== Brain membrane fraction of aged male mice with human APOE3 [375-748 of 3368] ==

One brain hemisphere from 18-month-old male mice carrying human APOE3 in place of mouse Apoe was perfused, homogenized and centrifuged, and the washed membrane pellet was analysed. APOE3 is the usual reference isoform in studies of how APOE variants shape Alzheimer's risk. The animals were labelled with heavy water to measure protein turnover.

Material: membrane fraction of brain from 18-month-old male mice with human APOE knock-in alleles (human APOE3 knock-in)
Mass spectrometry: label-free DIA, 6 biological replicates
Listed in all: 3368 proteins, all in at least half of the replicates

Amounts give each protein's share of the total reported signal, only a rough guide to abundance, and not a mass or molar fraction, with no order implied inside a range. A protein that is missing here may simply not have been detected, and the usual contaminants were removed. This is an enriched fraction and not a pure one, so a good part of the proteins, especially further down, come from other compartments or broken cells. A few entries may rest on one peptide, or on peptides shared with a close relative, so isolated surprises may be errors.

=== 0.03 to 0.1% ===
Actr1a, Alpha-centractin [P61164]
Actr2, Actin-related protein 2 [P61161]
Adam22, Disintegrin and metalloproteinase domain-containing protein 22 [Q9R1V6]
Adam23, Disintegrin and metalloproteinase domain-containing protein 23 [Q9R1V7]
Ak1, Adenylate kinase isoenzyme 1 [Q9R0Y5]
Anxa5, Annexin A5 [P48036]
Arf4, ADP-ribosylation factor 4 [P61750]
Arpc1a, Actin-related protein 2/3 complex subunit 1A [Q9R0Q6]
Arpc2, Actin-related protein 2/3 complex subunit 2 [Q9CVB6]
Arpc5l, Actin-related protein 2/3 complex subunit 5-like protein [Q9D898]
Atp12a, Potassium-transporting ATPase alpha chain 2 [Q9Z1W8]
Atp5pf, ATP synthase peripheral stalk subunit F6, mitochondrial [P97450]
Atp6ap1, V-type proton ATPase subunit S1 [Q9R1Q9]
Atp6v1b1, V-type proton ATPase subunit B, kidney isoform [Q91YH6]
Atp6v1c1, V-type proton ATPase subunit C 1 [Q9Z1G3]
Baiap2, BAR/IMD domain-containing adapter protein 2 [Q8BKX1]
Ca2, Carbonic anhydrase 2 [P00920]
Cadm2, Cell adhesion molecule 2 [Q8BLQ9]
Cadm4, Cell adhesion molecule 4 [Q8R464]
Camk2g, Calcium/calmodulin-dependent protein kinase type II subunit gamma [Q923T9]
Cand1, Cullin-associated NEDD8-dissociated protein 1 [Q6ZQ38]
Canx, Calnexin [P35564]
Cd81, CD81 antigen [P35762]
Cds2, Phosphatidate cytidylyltransferase 2 [Q99L43]
Cmas, N-acylneuraminate cytidylyltransferase [Q99KK2]
Cnrip1, CB1 cannabinoid receptor-interacting protein 1 [Q5M8N0]
Cntnap1, Contactin-associated protein 1 [O54991]
Cntnap2, Contactin-associated protein-like 2 [Q9CPW0]
Coro1a, Coronin-1A [O89053]
Cox6a1, Cytochrome c oxidase subunit 6A1, mitochondrial [P43024]
Cplx2, Complexin-2 [P84086]
Cpne6, Copine-6 [Q9Z140]
Crmp1, Dihydropyrimidinase-related protein 1 [P97427]
Cse1l, Exportin-2 [Q9ERK4]
Ctnna1, Catenin alpha-1 [P26231]
Cyfip2, Cytoplasmic FMR1-interacting protein 2 [Q5SQX6]
Dlg4, Disks large homolog 4 [Q62108]
Dnm1l, Dynamin-1-like protein [Q8K1M6]
Dnm2, Dynamin-2 [P39054]
Dync1h1, Cytoplasmic dynein 1 heavy chain 1 [Q9JHU4]
Dynll2, Dynein light chain 2, cytoplasmic [Q9D0M5]
Eif4a2, Eukaryotic initiation factor 4A-II [P10630]
Endod1, Endonuclease domain-containing 1 protein [Q8C522]
Etfa, Electron transfer flavoprotein subunit alpha, mitochondrial [Q99LC5]
Etfb, Electron transfer flavoprotein subunit beta [Q9DCW4]
Fkbp2, Peptidyl-prolyl cis-trans isomerase FKBP2 [P45878]
Gap43, Neuromodulin [P06837]
Gatd3, Glutamine amidotransferase-like class 1 domain-containing protein 3, mitochondrial [Q9D172]
Gdap1, Ganglioside-induced differentiation-associated protein 1 [O88741]
Gna11, Guanine nucleotide-binding protein subunit alpha-11 [P21278]
Gna13, Guanine nucleotide-binding protein subunit alpha-13 [P27601]
Gnas, Guanine nucleotide-binding protein G(s) subunit alpha isoforms XLas [Q6R0H7]
Gng2, Guanine nucleotide-binding protein G(I)/G(S)/G(O) subunit gamma-2 [P63213]
Gpi, Glucose-6-phosphate isomerase [P06745]
Gria2, Glutamate receptor 2 [P23819]
Grm3, Metabotropic glutamate receptor 3 [Q9QYS2]
Gstm1, Glutathione S-transferase Mu 1 [P10649]
Gstp1, Glutathione S-transferase P 1 [P19157]
Hadhb, Trifunctional enzyme subunit beta, mitochondrial [Q99JY0]
Hapln2, Hyaluronan and proteoglycan link protein 2 [Q9ESM3]
Hepacam, Hepatic and glial cell adhesion molecule [Q640R3]
Hnrnpc, Heterogeneous nuclear ribonucleoproteins C1/C2 [Q9Z204]
Hnrnpl, Heterogeneous nuclear ribonucleoprotein L [Q8R081]
Hsd17b4, Peroxisomal multifunctional enzyme type 2 [P51660]
Hsp90b1, Endoplasmin [P08113]
Hspa2, Heat shock-related 70 kDa protein 2 [P17156]
Hspa5, Endoplasmic reticulum chaperone BiP [P20029]
Icam5, Intercellular adhesion molecule 5 [Q60625]
Itpr1, Inositol 1,4,5-trisphosphate-gated calcium channel ITPR1 [P11881]
Kras, GTPase KRas [P32883]
Lamb2, Laminin subunit beta-2 [Q61292]
Ldha, L-lactate dehydrogenase A chain [P06151]
Lgi3, Leucine-rich repeat LGI family member 3 [Q8K406]
Lin7c, Protein lin-7 homolog C [O88952]
Lmna, Prelamin-A/C [P48678]
Ly6h, Lymphocyte antigen 6H [Q9WUC3]
Macroh2a2, Core histone macro-H2A.2 [Q8CCK0]
Maoa, Amine oxidase [flavin-containing] A [Q64133]
Mtatp8, ATP synthase F(0) complex subunit 8 [P03930]
Mtch1, Mitochondrial carrier homolog 1 [Q791T5]
Mtnd1, NADH-ubiquinone oxidoreductase chain 1 [P03888]
Mtnd4, NADH-ubiquinone oxidoreductase chain 4 [P03911]
Myh10, Myosin-10 [Q61879]
Myh14, Myosin-14 [Q6URW6]
Myl6, Myosin light polypeptide 6 [Q60605]
Napa, Alpha-soluble NSF attachment protein [Q9DB05]
Ncald, Neurocalcin-delta [Q91X97]
Ndrg2, Protein NDRG2 [Q9QYG0]
Ndufa1, NADH dehydrogenase [ubiquinone] 1 alpha subcomplex subunit 1 [O35683]
Ndufb9, NADH dehydrogenase [ubiquinone] 1 beta subcomplex subunit 9 [Q9CQJ8]
Ndufs6, NADH dehydrogenase [ubiquinone] iron-sulfur protein 6, mitochondrial [P52503]
Opa1, Dynamin-like GTPase OPA1, mitochondrial [P58281]
Oxct1, Succinyl-CoA:3-ketoacid coenzyme A transferase 1, mitochondrial [Q9D0K2]
Pacsin1, Protein kinase C and casein kinase substrate in neurons protein 1 [Q61644]
Pafah1b2, Platelet-activating factor acetylhydrolase IB subunit alpha2 [Q61206]
Pc, Pyruvate carboxylase, mitochondrial [Q05920]
Pdhx, Pyruvate dehydrogenase protein X component, mitochondrial [Q8BKZ9]
Pdia3, Protein disulfide-isomerase A3 [P27773]
Pfkm, ATP-dependent 6-phosphofructokinase, muscle type [P47857]
Phf24, PHD finger protein 24 [Q80TL4]
Phgdh, D-3-phosphoglycerate dehydrogenase [Q61753]
Pi4ka, Phosphatidylinositol 4-kinase alpha [E9Q3L2]
Ppp2cb, Serine/threonine-protein phosphatase 2A catalytic subunit beta isoform [P62715]
Prdx1, Peroxiredoxin-1 [P35700]
Prdx6, Peroxiredoxin-6 [O08709]
Prkar2b, cAMP-dependent protein kinase type II-beta regulatory subunit [P31324]
Prxl2a, Peroxiredoxin-like 2A [Q9CYH2]
Psd, PH and SEC7 domain-containing protein 1 [Q5DTT2]
Psip1, PC4 and SFRS1-interacting protein [Q99JF8]
Pura, Transcriptional activator protein Pur-alpha [P42669]
Qdpr, Dihydropteridine reductase [Q8BVI4]
Rab14, Ras-related protein Rab-14 [Q91V41]
Rab27b, Ras-related protein Rab-27B [Q99P58]
Rab3c, Ras-related protein Rab-3C [P62823]
Rab3d, Ras-related protein Rab-3D [P35276]
Rab6b, Ras-related protein Rab-6B [P61294]
Rab8a, Ras-related protein Rab-8A [P55258]
Rap2b, Ras-related protein Rap-2b [P61226]
Rph3a, Rabphilin-3A [P47708]
Rpl12, Large ribosomal subunit protein uL11 [P35979]
Rpl27a, Large ribosomal subunit protein uL15 [P14115]
Rplp1, Large ribosomal subunit protein P1 [P47955]
Scamp5, Secretory carrier-associated membrane protein 5 [Q9JKD3]
Sfpq, Splicing factor, proline- and glutamine-rich [Q8VIJ6]
Sfxn1, Sideroflexin-1 [Q99JR1]
Slc12a2, Solute carrier family 12 member 2 [P55012]
Slc2a3, Solute carrier family 2, facilitated glucose transporter member 3 [P32037]
Snap47, Synaptosomal-associated protein 47 [Q8R570]
Stx1a, Syntaxin-1A [O35526]
Tardbp, TAR DNA-binding protein 43 [Q921F2]
Tmod2, Tropomodulin-2 [Q9JKK7]
Tpm1, Tropomyosin alpha-1 chain [P58771]
Tpm3, Tropomyosin alpha-3 chain [P21107]
Ttyh1, Protein tweety homolog 1 [Q9D3A9]
Ube2n, Ubiquitin-conjugating enzyme E2 N [P61089]
Uchl1, Ubiquitin carboxyl-terminal hydrolase isozyme L1 [Q9R0P9]
Uqcr10, Cytochrome b-c1 complex subunit 9 [Q8R1I1]
Vat1, Synaptic vesicle membrane protein VAT-1 homolog [Q62465]
Vcp, Transitional endoplasmic reticulum ATPase [Q01853]
Ywhaq, 14-3-3 protein theta [P68254]

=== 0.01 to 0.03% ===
Aak1, AP2-associated protein kinase 1 [Q3UHJ0]
Ablim2, Actin-binding LIM protein 2 [Q8BL65]
Acaa1a, 3-ketoacyl-CoA thiolase A, peroxisomal [Q921H8]
Acot13, Acyl-coenzyme A thioesterase 13 [Q9CQR4]
Acsl3, Fatty acid CoA ligase Acsl3 [Q9CZW4]
Actn4, Alpha-actinin-4 [P57780]
Actr1b, Beta-centractin [Q8R5C5]
Actr3, Actin-related protein 3 [Q99JY9]
Adcy5, Adenylate cyclase type 5 [P84309]
Add3, Gamma-adducin [Q9QYB5]
Afg3l2, Mitochondrial inner membrane m-AAA protease component AFG3L2 [Q8JZQ2]
Agk, Acylglycerol kinase, mitochondrial [Q9ESW4]
Aifm1, Apoptosis-inducing factor 1, mitochondrial [Q9Z0X1]
Alb, Albumin [P07724]
Alcam, CD166 antigen [Q61490]
Aldh6a1, Methylmalonate-semialdehyde/malonate-semialdehyde dehydrogenase [acylating], mitochondrial [Q9EQ20]
Ap1b1, AP-1 complex subunit beta-1 [O35643]
Aqp4, Aquaporin-4 [P55088]
Arf3, ADP-ribosylation factor 3 [P61205]
Arl8b, ADP-ribosylation factor-like protein 8B [Q9CQW2]
Arpc3, Actin-related protein 2/3 complex subunit 3 [Q9JM76]
Atad3a, ATPase family AAA domain-containing protein 3A [Q925I1]
Atl1, Atlastin-1 [Q8BH66]
Atp5mj, ATP synthase F(0) complex subunit j, mitochondrial [P56379]
Atp6v1d, V-type proton ATPase subunit D [P57746]
Atp6v1f, V-type proton ATPase subunit F [Q9D1K2]
Atp6v1g2, V-type proton ATPase subunit G 2 [Q9WTT4]
Atp8a1, Phospholipid-transporting ATPase IA [P70704]
Bphl, Serine hydrolase BPHL [Q8R164]
Brsk1, Serine/threonine-protein kinase BRSK1 [Q5RJI5]
Bsg, Basigin [P18572]
Bsn, Protein bassoon [O88737]
C1qbp, Complement component 1 Q subcomponent-binding protein, mitochondrial [O35658]
Cacna2d1, Voltage-dependent calcium channel subunit alpha-2/delta-1 [O08532]
Cadm1, Cell adhesion molecule 1 [Q8R5M8]
Calb1, Calbindin [P12658]
Calb2, Calretinin [Q08331]
Camk2d, Calcium/calmodulin-dependent protein kinase type II subunit delta [Q6PHZ2]
Camkv, CaM kinase-like vesicle-associated protein [Q3UHL1]
Cct3, T-complex protein 1 subunit gamma [P80318]
Cct4, T-complex protein 1 subunit delta [P80315]
Cct6a, T-complex protein 1 subunit zeta [P80317]
Cct8, T-complex protein 1 subunit theta [P42932]
Cdh13, Cadherin-13 [Q9WTR5]
Cdh2, Cadherin-2 [P15116]
Cdipt, CDP-diacylglycerol--inositol 3-phosphatidyltransferase [Q8VDP6]
Chchd3, MICOS complex subunit Mic19 [Q9CRB9]
Cntn2, Contactin-2 [Q61330]
Col4a2, Collagen alpha-2(IV) chain [P08122]
Coro1c, Coronin-1C [Q9WUM4]
Cplx1, Complexin-1 [P63040]
Cryab, Alpha-crystallin B chain [P23927]
Csrp1, Cysteine and glycine-rich protein 1 [P97315]
Ctnna2, Catenin alpha-2 [Q61301]
Ctnnb1, Catenin beta-1 [Q02248]
Ctsr, Cathepsin R [Q9JIA9]
Cttn, Src substrate cortactin [Q60598]
Cyb5r3, NADH-cytochrome b5 reductase 3 [Q9DCN2]
Dbn1, Drebrin [Q9QXS6]
Dclk1, Serine/threonine-protein kinase DCLK1 [Q9JLM8]
Decr1, 2,4-dienoyl-CoA reductase [(3E)-enoyl-CoA-producing], mitochondrial [Q9CQ62]
Dhx9, ATP-dependent RNA helicase A [O70133]
Dlg2, Disks large homolog 2 [Q91XM9]
Dmtn, Dematin [Q9WV69]
Dnajc5, DnaJ homolog subfamily C member 5 [P60904]
Dpp10, Inactive dipeptidyl peptidase 10 [Q6NXK7]
Dync1li2, Cytoplasmic dynein 1 light intermediate chain 2 [Q6PDL0]
Eef1g, Elongation factor 1-gamma [Q9D8N0]
Efhd2, EF-hand domain-containing protein D2 [Q9D8Y0]
Eftud2, 116 kDa U5 small nuclear ribonucleoprotein component [O08810]
Elavl1, ELAV-like protein 1 [P70372]
Epb41l1, Band 4.1-like protein 1 [Q9Z2H5]
Epb41l2, Band 4.1-like protein 2 [O70318]
Erc2, ERC protein 2 [Q6PH08]
Ergic1, Endoplasmic reticulum-Golgi intermediate compartment protein 1 [Q9DC16]
Fam162a, Protein FAM162A [Q9D6U8]
Fis1, Mitochondrial fission 1 protein [Q9CQ92]
Fkbp1a, Peptidyl-prolyl cis-trans isomerase FKBP1A [P26883]
Flii, Protein flightless-1 homolog [Q9JJ28]
Flot1, Flotillin-1 [O08917]
Flot2, Flotillin-2 [Q60634]
Fth1, Ferritin heavy chain [P09528]
Fundc2, FUN14 domain-containing protein 2 [Q9D6K8]
Fxyd7, FXYD domain-containing ion transport regulator 7 [P59648]
Gabrg2, Gamma-aminobutyric acid receptor subunit gamma-2 [P22723]
Ganab, Neutral alpha-glucosidase AB [Q8BHN3]
Gdap1l1, Ganglioside-induced differentiation-associated protein 1-like 1 [Q8VE33]
Gk, Glycerol kinase [Q64516]
Gna14, Guanine nucleotide-binding protein subunit alpha-14 [P30677]
Gnb3, Guanine nucleotide-binding protein G(I)/G(S)/G(T) subunit beta-3 [Q61011]
Gpr158, Metabotropic glycine receptor [Q8C419]
Gprin1, G protein-regulated inducer of neurite outgrowth 1 [Q3UNH4]
Grhpr, Glyoxylate reductase/hydroxypyruvate reductase [Q91Z53]
Grin1, Glutamate receptor ionotropic, NMDA 1 [P35438]
Hcn2, Potassium/sodium hyperpolarization-activated cyclic nucleotide-gated channel 2 [O88703]
Hdgfl3, Hepatoma-derived growth factor-related protein 3 [Q9JMG7]
Hint1, Adenosine 5'-monophosphoramidase HINT1 [P70349]
Hnrnpa0, Heterogeneous nuclear ribonucleoprotein A0 [Q9CX86]
Hnrnph1, Heterogeneous nuclear ribonucleoprotein H [O35737]
Hnrnpm, Heterogeneous nuclear ribonucleoprotein M [Q9D0E1]
Hnrnpul2, Heterogeneous nuclear ribonucleoprotein U-like protein 2 [Q00PI9]
Homer1, Homer protein homolog 1 [Q9Z2Y3]
Hpcal1, Hippocalcin-like protein 1 [P62748]
Hsd17b10, 3-hydroxyacyl-CoA dehydrogenase type-2 [O08756]
Hsd17b12, Very-long-chain 3-oxoacyl-CoA reductase [O70503]
Hspa4, Heat shock 70 kDa protein 4 [Q61316]
Hspa4l, Heat shock 70 kDa protein 4L [P48722]
Ilf3, Interleukin enhancer-binding factor 3 [Q9Z1X4]
Jam3, Junctional adhesion molecule C [Q9D8B7]
Kcna2, Potassium voltage-gated channel subfamily A member 2 [P63141]
Kcnab2, Voltage-gated potassium channel subunit beta-2 [P62482]
Kctd12, BTB/POZ domain-containing protein KCTD12 [Q6WVG3]
L1cam, Neural cell adhesion molecule L1 [P11627]
Lancl2, LanC-like protein 2 [Q9JJK2]
Lap3, Cytosol aminopeptidase [Q9CPY7]
Lasp1, LIM and SH3 domain protein 1 [Q61792]
Llgl1, Lethal(2) giant larvae protein homolog 1 [Q80Y17]
Lmnb1, Lamin-B1 [P14733]
Lonp1, Lon protease homolog, mitochondrial [Q8CGK3]
Maob, Amine oxidase [flavin-containing] B [Q8BW75]
Map1lc3a, Microtubule-associated protein 1 light chain 3 alpha [Q91VR7]
Map4, Microtubule-associated protein 4 [P27546]
Mapk9, Mitogen-activated protein kinase 9 [Q9WTU6]
Marcks, Myristoylated alanine-rich C-kinase substrate [P26645]
Mcu, Calcium uniporter protein, mitochondrial [Q3UMR5]
Mecp2, Methyl-CpG-binding protein 2 [Q9Z2D6]
Mff, Mitochondrial fission factor [Q6PCP5]
Mpp1, 55 kDa erythrocyte membrane protein [P70290]
Mpp2, MAGUK p55 subfamily member 2 [Q9WV34]
Mras, Ras-related protein M-Ras [O08989]
Msn, Moesin [P26041]
Mt-Cyb, Cytochrome b [P00158]
Mtarc2, Mitochondrial amidoxime reducing component 2 [Q922Q1]
Mtx2, Metaxin-2 [O88441]
Mvp, Major vault protein [Q9EQK5]
Myef2, Myelin expression factor 2 [Q8C854]
Myl12b, Myosin regulatory light chain 12B [Q3THE2]
Myo1d, Unconventional myosin-Id [Q5SYD0]
Ncam2, Neural cell adhesion molecule 2 [O35136]
Ncan, Neurocan core protein [P55066]
Ncdn, Neurochondrin [Q9Z0E0]
Nckap1, Nck-associated protein 1 [P28660]
Ndrg1, Protein NDRG1 [Q62433]
Ndrg3, Protein NDRG3 [Q9QYF9]
Ndufa5, NADH dehydrogenase [ubiquinone] 1 alpha subcomplex subunit 5 [Q9CPP6]
Ndufb7, NADH dehydrogenase [ubiquinone] 1 beta subcomplex subunit 7 [Q9CR61]
Ndufs5, NADH dehydrogenase [ubiquinone] iron-sulfur protein 5 [Q99LY9]
Nherf1, Na(+)/H(+) exchange regulatory cofactor NHE-RF1 [P70441]
Nlgn2, Neuroligin-2 [Q69ZK9]
Nono, Non-POU domain-containing octamer-binding protein [Q99K48]
Npm1, Nucleophosmin [Q61937]
Pclo, Protein piccolo [Q9QYX7]
Pdia6, Protein disulfide-isomerase A6 [Q922R8]
Pfkp, ATP-dependent 6-phosphofructokinase, platelet type [Q9WUA3]
Phyhipl, Phytanoyl-CoA hydroxylase-interacting protein-like [Q8BGT8]
Plcb1, 1-phosphatidylinositol 4,5-bisphosphate phosphodiesterase beta-1 [Q9Z1B3]
Plppr4, Phospholipid phosphatase-related protein type 4 [Q7TME0]
Por, NADPH--cytochrome P450 reductase [P37040]
Ppib, Peptidyl-prolyl cis-trans isomerase B [P24369]
Ppp1ca, Serine/threonine-protein phosphatase PP1-alpha catalytic subunit [P62137]
Ppp1cb, Serine/threonine-protein phosphatase PP1-beta catalytic subunit [P62141]
Ppp1r9b, Neurabin-2 [Q6R891]
Prkacb, cAMP-dependent protein kinase catalytic subunit beta [P68181]
Prkcb, Protein kinase C beta type [P68404]
Prrt2, Proline-rich transmembrane protein 2 [E9PUL5]
Psd3, PH and SEC7 domain-containing protein 3 [Q2PFD7]
Ptbp2, Polypyrimidine tract-binding protein 2 [Q91Z31]
Pvalb, Parvalbumin alpha [P32848]
Pygb, Glycogen phosphorylase, brain form [Q8CI94]
Rab18, Ras-related protein Rab-18 [P35293]
Rab1b, Ras-related protein Rab-1B [Q9D1G1]
Rab31, Ras-related protein Rab-31 [Q921E2]
Ran, GTP-binding nuclear protein Ran [P62827]
Rap1a, Ras-related protein Rap-1A [P62835]
Rbmxl1, RNA binding motif protein, X-linked-like-1 [Q91VM5]
Rdx, Radixin [P26043]
Rhoa, Transforming protein RhoA [Q9QUI0]
Rhog, Rho-related GTP-binding protein RhoG [P84096]
Rhot1, Mitochondrial Rho GTPase 1 [Q8BG51]
Rpl13, Large ribosomal subunit protein eL13 [P47963]
Rpl14, Large ribosomal subunit protein eL14 [Q9CR57]
Rpl18, Large ribosomal subunit protein eL18 [P35980]
Rpl22, Large ribosomal subunit protein eL22 [P67984]
Rpl27, Large ribosomal subunit protein eL27 [P61358]
Rpl32, Large ribosomal subunit protein eL32 [P62911]
Rpl4, Large ribosomal subunit protein uL4 [Q9D8E6]
Rpl6, Large ribosomal subunit protein eL6 [P47911]
Rpl7, Large ribosomal subunit protein uL30 [P14148]
Rplp2, Large ribosomal subunit protein P2 [P99027]
Rpn1, Dolichyl-diphosphooligosaccharide--protein glycosyltransferase subunit 1 [Q91YQ5]
Rps10, Small ribosomal subunit protein eS10 [P63325]
Rps13, Small ribosomal subunit protein uS15 [P62301]
Rps16, Small ribosomal subunit protein uS9 [P14131]
Rps18, Small ribosomal subunit protein uS13 [P62270]
Rps25, Small ribosomal subunit protein eS25 [P62852]
Rps6, Small ribosomal subunit protein eS6 [P62754]
Rps7, Small ribosomal subunit protein eS7 [P62082]
Rps9, Small ribosomal subunit protein uS4 [Q6ZWN5]
Rpsa, Small ribosomal subunit protein uS2 [P14206]
Rufy3, Protein RUFY3 [Q9D394]
Sacm1l, Phosphatidylinositol-3-phosphatase SAC1 [Q9EP69]
Sccpdh, Saccharopine dehydrogenase-like oxidoreductase [Q8R127]
Sgip1, SH3-containing GRB2-like protein 3-interacting protein 1 [Q8VD37]
Slc30a3, Probable proton-coupled zinc antiporter SLC30A3 [P97441]
Slc6a17, Sodium-dependent neutral amino acid transporter SLC6A17 [Q8BJI1]
Snca, Alpha-synuclein [O55042]
Snrpd1, Small nuclear ribonucleoprotein Sm D1 [P62315]
Snrpd3, Small nuclear ribonucleoprotein Sm D3 [P62320]
Src, Proto-oncogene tyrosine-protein kinase Src [P05480]
Srcin1, SRC kinase signaling inhibitor 1 [Q9QWI6]
Srsf1, Serine/arginine-rich splicing factor 1 [Q6PDM2]
Srsf4, Serine/arginine-rich splicing factor 4 [Q8VE97]
Srsf7, Serine/arginine-rich splicing factor 7 [Q8BL97]
Stip1, Stress-induced-phosphoprotein 1 [Q60864]
Stmn1, Stathmin [P54227]
Stx12, Syntaxin-12 [Q9ER00]
Stxbp2, Syntaxin-binding protein 2 [Q64324]
Syncrip, Heterogeneous nuclear ribonucleoprotein Q [Q7TMK9]
Synj1, Synaptojanin-1 [Q8CHC4]
Tecr, Very-long-chain enoyl-CoA reductase [Q9CY27]
Tkt, Transketolase [P40142]
Tmem11, Transmembrane protein 11, mitochondrial [Q8BK08]
Tmem33, Transmembrane protein 33 [Q9CR67]
Tmpo, Lamina-associated polypeptide 2, isoforms beta/delta/epsilon/gamma [Q61029]
Tnik, Traf2 and NCK-interacting protein kinase [P83510]
Tubb1, Tubulin beta-1 chain [A2AQ07]
Tubb2b, Tubulin beta-2B chain [Q9CWF2]
Uba1, Ubiquitin-like modifier-activating enzyme 1 [Q02053]
Uggt1, UDP-glucose:glycoprotein glucosyltransferase 1 [Q6P5E4]
Vamp1, Vesicle-associated membrane protein 1 [Q62442]
Vapb, Vesicle-associated membrane protein-associated protein B [Q9QY76]
Vps35, Vacuolar protein sorting-associated protein 35 [Q9EQH3]
Ywhab, 14-3-3 protein beta/alpha [Q9CQV8]
Ywhah, 14-3-3 protein eta [P68510]